aatf Apoptosis-antagonizing transcription factor in Danio rerio [A0A0R4IHH9]

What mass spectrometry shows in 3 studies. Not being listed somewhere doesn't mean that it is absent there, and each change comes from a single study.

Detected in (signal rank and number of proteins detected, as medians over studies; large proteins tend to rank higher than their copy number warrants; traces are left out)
  PAC2 cells	rank 2800 of 6400 (1 study)
  liver	rank 2800 of 5200 (1 study)
  larval trunk	rank 4000 of 5700 (1 study)

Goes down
  day 28 (late stationary phase) vs day 4 (early exponential phase), in zebrafish PAC2 embryonic cell line cultured cells: 2.1-fold (n=3)
  day 18 (early stationary phase) vs day 7 (mid-exponential phase), in zebrafish PAC2 embryonic cell line cultured cells: 1.8-fold (n=3)